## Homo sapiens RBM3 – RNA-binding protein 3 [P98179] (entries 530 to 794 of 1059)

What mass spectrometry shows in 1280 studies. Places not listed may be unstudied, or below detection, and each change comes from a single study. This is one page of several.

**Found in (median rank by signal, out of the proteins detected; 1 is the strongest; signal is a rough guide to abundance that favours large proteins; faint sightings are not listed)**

* myotubes | rank 1200 of 2500 (3 studies, 1100 to 2100)
* monocytes (Homo sapiens with Zika virus) | rank 1200 of 2800 (1 study)
* glioblastoma tumor | rank 1300 of 3100 (1 study)
* iPSC-derived neural stem cells (Homo sapiens with Dengue virus) | rank 900 of 1500 (1 study)
* skin-derived mast cells | rank 1500 of 4100 (1 study)
* carotid atherosclerotic plaque | rank 940 of 1600 (1 study)
* internal thoracic artery endothelial cells | rank 1300 of 3000 (1 study)
* neural stem cells | rank 2200 of 8400 (2 studies, 1400 to 2900)
* high-grade glioma | rank 1400 of 3500 (2 studies, 960 to 1800)
* hepatic progenitor cells | rank 1400 of 3400 (1 study)
* cardiac microtissue | rank 1400 of 3300 (1 study)
* pancreas | rank 1200 of 2600 (5 studies, 880 to 1900)
* bronchial epithelial cells | rank 1500 of 3700 (3 studies, 440 to 2200)
* C-33 A cells | rank 900 of 1400 (1 study)
* EA.hy926 cells | rank 2200 of 7900 (2 studies, 500 to 3800)
* glomerulus | rank 1100 of 1900 (3 studies, 770 to 1200)
* giant cell tumor of bone cells | rank 2100 of 7000 (1 study)
* podocytes | rank 1200 of 2400 (1 study)
* CD4+ CAR-T cells | rank 1800 of 5100 (1 study)
* left atrium | rank 1800 of 5300 (1 study)
* colon organoids | rank 1400 of 3300 (3 studies, 1200 to 2100)
* triple-negative breast cancer cells | rank 1200 of 2300 (1 study)
* Patu-T cells | rank 1300 of 2800 (1 study)
* UMRC-2 cells | rank 1200 of 2400 (1 study)
* dental pulp stem cells | rank 1600 of 4400 (1 study)
* RPMI-8226 cells | rank 2000 of 6200 (2 studies, 1500 to 2400)
* meninges | rank 1400 of 3100 (1 study)
* LS1034 cells | rank 2200 of 7900 (1 study)
* iPSC-derived neural stem cells (Homo sapiens with Zika virus) | rank 980 of 1500 (1 study)
* visceral adipose tissue | rank 1100 of 2000 (2 studies, 940 to 1300)
* bone marrow plasma cells | rank 1800 of 4900 (2 studies, 480 to 3100)
* ARPE-19 cells | rank 2100 of 6600 (2 studies, 1200 to 2900)
* colon submucosa/wall | rank 1400 of 3000 (1 study)
* infrarenal aorta | rank 1200 of 2300 (1 study)
* HFF-1 cells (Homo sapiens with Human betaherpesvirus 5) | rank 1800 of 5100 (1 study)
* mitral valve | rank 1400 of 3000 (1 study)
* C3A cells | rank 1500 of 3400 (1 study)
* pericytes | rank 2100 of 6500 (1 study)
* LS180 cells | rank 2700 of 11000 (1 study)
* brown adipocytes | rank 1400 of 3100 (1 study)
* neural stem cell spheroids | rank 1300 of 2600 (1 study)
* CHLA-266 cells | rank 1400 of 2700 (1 study)
* LOUCY cells | rank 1600 of 3600 (1 study)
* Ramos cells | rank 1700 of 4500 (5 studies, 340 to 2600)
* brain organoids (Homo sapiens with Oropouche virus) | rank 1900 of 5200 (1 study)
* adrenal gland | rank 2100 of 6300 (1 study)
* colon goblet cells | rank 2200 of 6800 (1 study)
* mammary epithelial and breast cancer cell lines | rank 1700 of 4300 (1 study)
* A431/CCKBR cells | rank 1600 of 3500 (1 study)
* iPSC-derived cardiac cells | rank 2200 of 6800 (1 study)
* CD8+ CAR-T cells | rank 2100 of 6400 (1 study)
* right atrium | rank 1900 of 5200 (2 studies, 1800 to 2000)
* sonicate fluid | rank 1400 of 2700 (1 study)
* kidney | rank 1500 of 3100 (6 studies, 550 to 2600)
* melanoma | rank 2300 of 7300 (3 studies, 200 to 3300)
* osteosarcoma cells | rank 2300 of 7100 (1 study)
* A-498 cells | rank 2000 of 5300 (2 studies, 790 to 3100)
* embryonic stem cells | rank 2300 of 7100 (6 studies, 510 to 4000)
* granulosa cells | rank 1600 of 3400 (3 studies, 830 to 2300)
* peripheral blood mononuclear cells | rank 2100 of 5900 (5 studies, 380 to 2600)
* colon | rank 1800 of 4300 (6 studies, 470 to 2500)
* SU.86.86 cells | rank 2400 of 7900 (1 study)
* cancer cell lines | rank 2300 of 6900 (2 studies, 810 to 3800)
* motor cortex | rank 1500 of 3000 (1 study)
* osteoblasts | rank 2300 of 7100 (1 study)
* iPS cells | rank 1800 of 4300 (3 studies, 1100 to 2200)
* HFFF2 cells | rank 2300 of 6700 (1 study)
* endothelial cells | rank 1800 of 4300 (1 study)
* pancreatic stellate cells | rank 1400 of 2600 (2 studies, 470 to 2400)
* ERα-CALUX cells | rank 1900 of 4700 (1 study)
* neutrophils | rank 2000 of 5000 (1 study)
* pancreatic stroma | rank 2100 of 5300 (1 study)
* frontal lobe | rank 1500 of 3000 (1 study)
* liver spheroids | rank 2200 of 5900 (1 study)
* hTERT-BJ-5ta fibroblasts | rank 1400 of 2300 (1 study)
* exocrine pancreas parenchyma | rank 2200 of 5900 (1 study)
* bronchial epithelial cells (Homo sapiens with Severe acute respiratory syndrome coronavirus 2) | rank 2100 of 5400 (1 study)
* skeletal muscle | rank 1400 of 2400 (11 studies, middle half 870 to 1800)
* BT-20 cells | rank 2200 of 6000 (2 studies, 400 to 4000)
* MEG-01 cells | rank 2400 of 7300 (2 studies, 1500 to 3400)
* macrophages | rank 1800 of 3900 (1 study)
* interventricular septum | rank 2100 of 5400 (1 study)
* thoracic aorta | rank 2400 of 6800 (1 study)
* intestinal epithelial cell monolayers | rank 2100 of 5500 (1 study)
* embryoid bodies | rank 2500 of 7200 (1 study)
* breast | rank 1700 of 3500 (2 studies, 660 to 2800)
* DAOY cells | rank 2200 of 5900 (2 studies, 1400 to 3100)
* CD4+CCR6+ T cells | rank 2100 of 5000 (1 study)
* A549-hACE2 cells (Homo sapiens with Severe acute respiratory syndrome coronavirus 2) | rank 2400 of 6700 (1 study)
* pancreatic cancer cells | rank 2100 of 5100 (2 studies, 1700 to 2500)
* cartilage chondrocytes | rank 1600 of 3100 (1 study)
* myocardium | rank 2300 of 6000 (1 study)
* A549-hACE2 cells | rank 2400 of 6700 (1 study)
* nasal mucosa | rank 1900 of 4000 (1 study)
* C1R cells | rank 1400 of 2200 (1 study)
* microglia | rank 2500 of 7200 (1 study)
* kidney tubular epithelial cells | rank 2900 of 9200 (1 study)
* NT2-D1 cells | rank 2100 of 4800 (1 study)
* ReN-derived astrocytes | rank 1500 of 2300 (1 study)
* HPDE cells | rank 1500 of 2500 (1 study)
* T2 cells | rank 2100 of 4700 (1 study)
* tumor interstitial fluid | rank 1500 of 2200 (1 study)
* Caco-2 cells (Homo sapiens with Severe acute respiratory syndrome coronavirus 2) | rank 2200 of 5100 (4 studies, 1200 to 2800)
* HEL92.1.7 cells | rank 2400 of 5800 (1 study)
* RERF-LC-KJ cells | rank 1800 of 3300 (1 study)
* skull | rank 2000 of 4200 (2 studies, 1800 to 2300)
* brain | rank 2300 of 5100 (3 studies, 1600 to 2900)
* SGBS preadipocytes | rank 1600 of 2600 (1 study)
* stem cell-derived cardiomyocyte aggregates | rank 2000 of 4000 (1 study)
* KCNR cells | rank 3000 of 8700 (1 study)
* tumor | rank 2600 of 6200 (1 study)
* NCI-H1568 cells | rank 2800 of 7200 (1 study)
* KURAMOCHI cells | rank 2300 of 5100 (1 study)
* NCI-H929 cells | rank 3000 of 8500 (1 study)
* pancreatic tumor epithelium | rank 1800 of 3200 (1 study)
* hepatocyte-like cells | rank 1900 of 3300 (1 study)
* HFE145 cells | rank 1600 of 2400 (1 study)
* HepaRG cells | rank 1700 of 2400 (1 study)
* MDA-MB-468 cells | rank 2500 of 5400 (4 studies, 710 to 6700)
* A673 cells | rank 2600 of 5900 (2 studies, 1400 to 3800)
* pelvis | rank 2500 of 5400 (1 study)
* bronchial epithelial cells (Homo sapiens with Severe acute respiratory syndrome-related coronavirus) | rank 2500 of 5400 (1 study)
* SNU-423 cells | rank 2800 of 6600 (1 study)
* GP2d cells | rank 2700 of 6200 (1 study)
* HFFF-TERT fibroblasts (Homo sapiens with Human betaherpesvirus 5) | rank 3000 of 7800 (1 study)
* midbrain organoids | rank 2300 of 4400 (2 studies, 1600 to 2900)
* SK-MEL-28 cells | rank 2900 of 7000 (2 studies, 1700 to 4100)
* MRC-5 cells | rank 2100 of 3600 (2 studies, 650 to 3500)
* urothelial tumor cells | rank 2100 of 3700 (1 study)
* enteroids | rank 2800 of 6300 (1 study)
* cultured adipocytes | rank 2700 of 6000 (1 study)
* HFFF-TERT fibroblasts (Homo sapiens with human cytomegalovirus) | rank 2700 of 5800 (1 study)
* MEL202 R625G-DEG cells | rank 3200 of 7900 (1 study)
* vertebra | rank 2700 of 5700 (1 study)
* urothelial tumoroids | rank 2200 of 3800 (1 study)
* retina | rank 2300 of 4100 (2 studies, 1000 to 3700)
* skeletal muscle myotubes | rank 2200 of 3600 (1 study)
* hepatocytes | rank 2500 of 4500 (1 study)
* cortical organoids | rank 2700 of 5500 (2 studies, 2600 to 2900)
* TEX cells | rank 3000 of 6800 (1 study)
* B cells | rank 2000 of 2900 (3 studies, 460 to 2800)
* A375R cells | rank 2800 of 5600 (1 study)
* NIH:OVCAR-3 cells | rank 2600 of 4900 (1 study)
* Burkitt lymphoma tumor | rank 2600 of 4900 (1 study)
* OCI-Ly1 cells | rank 3400 of 7900 (1 study)
* stem cell-derived cerebral organoids | rank 2800 of 5600 (1 study)
* blood neutrophils | rank 2500 of 4200 (4 studies, 2300 to 3200)
* liver | rank 2600 of 4700 (9 studies, middle half 2500 to 3100)
* jejunal enterocytes | rank 3000 of 6200 (1 study)
* middle temporal gyrus | rank 2200 of 3200 (1 study)
* HGEK-16 gingival keratinocytes (Homo sapiens with Aggregatibacter aphrophilus with Aggregatibacter actinomycetemcomitans) | rank 2200 of 3300 (1 study)
* primary hepatocytes | rank 2900 of 5400 (2 studies, 2600 to 3100)
* HLE-B3 cells | rank 2700 of 4600 (1 study)
* soleus muscle | rank 2700 of 4700 (2 studies, 1300 to 4000)
* SW480 and SW620 cells | rank 2400 of 3700 (1 study)
* 451Lu cells | rank 2500 of 4000 (1 study)
* HFFF2 cells (Homo sapiens with Human betaherpesvirus 5) | rank 3300 of 6800 (1 study)
* iPSC-derived midbrain progenitor cells | rank 3200 of 6700 (1 study)
* SNU-C5 cells (Homo sapiens with Escherichia coli) | rank 3800 of 9100 (1 study)
* A549 cells (Homo sapiens with Simian adenovirus Y25 with Severe acute respiratory syndrome coronavirus 2) | rank 3200 of 6400 (1 study)
* HaCaT cells (Homo sapiens with Human alphaherpesvirus 1) | rank 3000 of 5800 (1 study)
* tumor pericytes | rank 3000 of 5600 (1 study)
* Tig120 fibroblasts | rank 2300 of 3500 (1 study)
* OKF6/TERT1 cells | rank 2600 of 4100 (1 study)
* CaOV3 cells | rank 2900 of 5000 (1 study)
* craniopharyngioma | rank 2900 of 5300 (1 study)
* Hs 578T cells | rank 3100 of 5800 (1 study)
* low-grade serous ovarian cancer cells | rank 2400 of 3400 (1 study)
* Hep3B2.1-7 cells | rank 3300 of 6600 (1 study)
* H4 neuroglioma cells | rank 2400 of 3500 (1 study)
* testis | rank 3100 of 5700 (1 study)
* SNU-C5 cells | rank 3700 of 8000 (1 study)
* mesangial cells | rank 3400 of 6800 (1 study)
* iPSC-derived neural cells | rank 3800 of 8300 (1 study)
* HMy2.C1R cells | rank 3700 of 7700 (1 study)
* cervical squamous cell carcinoma cells | rank 3400 of 6300 (1 study)
* renal proximal tubular epithelial cells (Homo sapiens with BK polyomavirus) | rank 3700 of 7500 (1 study)
* pleura | rank 3200 of 5500 (1 study)
* endometrium | rank 2700 of 4000 (1 study)
* dentate gyrus | rank 3000 of 4900 (1 study)
* MRC-5 cells (Homo sapiens with Simian adenovirus Y25 with Severe acute respiratory syndrome coronavirus 2) | rank 3400 of 5900 (1 study)
* Ewing sarcoma xenograft tumors (Homo sapiens with Mus musculus) | rank 3300 of 5600 (1 study)
* iPSC-derived microglia | rank 3600 of 6500 (3 studies, 1100 to 4200)
* JJN-3 cells | rank 4100 of 8400 (1 study)
* RC-K8 cells | rank 4000 of 7800 (1 study)
* renal proximal tubular epithelial cells | rank 3900 of 7500 (1 study)
* cerebral cortex | rank 3400 of 5600 (3 studies, 2800 to 3600)
* HCCLM3 cells | rank 3500 of 5800 (1 study)
* hESC-derived organoids | rank 3900 of 7200 (1 study)
* 1BR3-hTERT cells | rank 4000 of 7400 (1 study)
* valve interstitial cells | rank 4100 of 7600 (1 study)
* substantia nigra | rank 3400 of 5200 (1 study)
* THP-1 macrophages (Homo sapiens with Vaccinia virus) | rank 4100 of 7200 (1 study)
* NALM-6 cells | rank 4400 of 8100 (1 study)
* synovial membrane | rank 4100 of 7000 (1 study)
* OECM-1 cells | rank 4100 of 6700 (1 study)
* retinal pigment epithelium | rank 4200 of 7100 (1 study)
* iPSC-derived neuronal cells | rank 4400 of 7600 (1 study)
* Panc 10.05 cells | rank 3800 of 5500 (1 study)
* urothelial cells (Homo sapiens with BK polyomavirus) | rank 4400 of 7500 (1 study)
* urothelial cells | rank 4500 of 7500 (1 study)
* iPSC-derived retinal pigment epithelium | rank 4700 of 7600 (1 study)
* kidney tubulointerstitium | rank 4500 of 6800 (1 study)
* hippocampal graft (Homo sapiens with Mus musculus) | rank 4900 of 7600 (1 study)

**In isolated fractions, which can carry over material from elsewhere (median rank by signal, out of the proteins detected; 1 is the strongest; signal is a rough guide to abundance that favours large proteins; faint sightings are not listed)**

* IMR-90 cells, soluble fraction | rank 62 of 7100 (1 study)
* A549 cells, nucleus | rank 35 of 1500 (1 study)
* HEK293F cells, nucleus | rank 96 of 5100 (1 study)
* U2OS cells, chromatin | rank 84 of 3600 (2 studies, 48 to 120)
* MDA-MB-231 cells, nucleus | rank 130 of 4600 (1 study)
* REH cells, nucleus | rank 71 of 1400 (1 study)
* Jurkat cells, nucleus | rank 110 of 1900 (1 study)
* U2OS cells, nucleus | rank 130 of 2300 (2 studies, 38 to 230)
* HEK293 cells, nucleus | rank 100 of 1200 (1 study)
* HEK293 cells, Sarkosyl-soluble fraction | rank 220 of 3300 (1 study)
* BLaER1 cells, chromatin | rank 260 of 4800 (1 study)
* HEK293F cells, sucrose cushion pellet | rank 180 of 2000 (1 study)
* SUM159PT cells, lipid droplets | rank 130 of 620 (1 study)
* U2OS cells, microtubule-enriched residue | rank 300 of 2800 (1 study)
* KG-1a cells, SMA-resistant membranes | rank 310 of 2700 (1 study)
* HAP1 cells, nucleus | rank 300 of 2400 (1 study)
* HEK293 cells, chromatin | rank 430 of 4500 (1 study)
* IMR-90 cells, insoluble fraction | rank 560 of 7300 (1 study)
* SW480 cells, culture medium | rank 490 of 5100 (1 study)
* KBM-7 cells, chromatin | rank 410 of 3200 (1 study)
* fibroblasts, mitochondria | rank 360 of 2300 (1 study)
* naive pluripotent stem cells, chromatin | rank 560 of 5600 (1 study)
* HL-60 cells, SMA-resistant membranes | rank 290 of 1400 (1 study)
* LS1034 cells, culture medium | rank 580 of 5700 (1 study)
* HCT116 cells, nucleus | rank 460 of 3500 (3 studies, 290 to 540)
* HEK293 cells, nucleoplasm | rank 480 of 3700 (2 studies, 480 to 490)
* foreskin fibroblasts, cytoplasm | rank 630 of 5900 (1 study)
* THP-1 cells, culture medium | rank 380 of 2000 (1 study)
* breast cancer cell lines, culture medium | rank 340 of 1500 (1 study)
* mesenchymal stem cells, culture medium | rank 280 of 950 (1 study)
* pancreatic ductal adenocarcinoma cells, secretome | rank 500 of 3100 (1 study)
* fibroblasts, nucleus (Homo sapiens with Murine respirovirus) | rank 760 of 6600 (1 study)
* stomach, ultrafiltrate below 10 kDa | rank 380 of 1700 (1 study)
* fibroblasts, nucleus | rank 780 of 6600 (1 study)
* glioblastoma cells, culture medium | rank 480 of 2400 (1 study)
* endothelial cells, extracellular vesicles | rank 330 of 1100 (1 study)
* kidney organoids, extracellular matrix | rank 590 of 3500 (1 study)
* MDA-MB-231 cells, membranes | rank 680 of 4300 (1 study)
* HEK293F cells, cytoplasm | rank 780 of 5700 (1 study)
* myotubes, culture medium | rank 520 of 2500 (1 study)
* MIA PaCa-2 cells, culture medium | rank 540 of 2500 (1 study)
* brain microvascular endothelial cells, culture medium | rank 440 of 1700 (1 study)
* KU812 cells, RNA-binding proteome | rank 410 of 1400 (1 study)
* U2OS cells, mitochondria-enriched membranes | rank 680 of 3900 (1 study)
* Huh7 cells, nucleus | rank 740 of 4200 (1 study)
* apoptotic bodies, extracellular vesicles | rank 540 of 2200 (1 study)
* bone marrow mesenchymal stromal cells, culture medium | rank 500 of 1900 (1 study)
* blood plasma, depleted of abundant proteins | rank 540 of 2200 (1 study)
* umbilical vein endothelial cells, mitochondria | rank 630 of 2900 (1 study)
* SK-N-BE(2)-C cells, plasma membrane | rank 830 of 4900 (1 study)
* HT-29 cells, culture medium | rank 560 of 2200 (1 study)
* BxPC-3 cells, culture medium | rank 610 of 2600 (1 study)
* SU-DHL-5 cells, chromatin | rank 700 of 3400 (1 study)
* HCT116 cells, culture medium | rank 600 of 2400 (1 study)
* LoVo cells, culture medium | rank 570 of 2100 (1 study)
* HAP1 cells, mitochondria | rank 660 of 2700 (1 study)
* NBL-S cells, plasma membrane | rank 890 of 4800 (1 study)
* colorectal cancer cell lines, culture medium | rank 830 of 4100 (1 study)
* MIA PaCa-2 cells, membranes | rank 630 of 2300 (1 study)
* NB-EBC1 cells, plasma membrane | rank 940 of 5000 (1 study)
* colorectal cancer organoids, culture medium | rank 810 of 3700 (1 study)